## Trypanosoma cruzi Tc00.1047053509553.30 – Ribonuclease mar1, putative

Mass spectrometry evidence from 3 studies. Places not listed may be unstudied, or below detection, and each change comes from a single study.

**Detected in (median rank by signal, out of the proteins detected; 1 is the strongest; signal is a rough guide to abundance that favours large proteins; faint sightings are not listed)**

- epimastigotes  rank 880 of 7500 (1 study)
- cultured cells  rank 920 of 1900 (1 study)
- trypomastigotes  rank 1500 of 3400 (1 study)
- amastigotes  rank 2000 of 4700 (1 study)

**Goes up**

- Trypanosoma cruzi Sylvio X10 amastigotes purified from infected H9-C2 cardiomyocyte cultures vs Trypanosoma cruzi Sylvio X10 epimastigotes from axenic culture; amastigotes vs epimastigotes: 1.8x (n=4)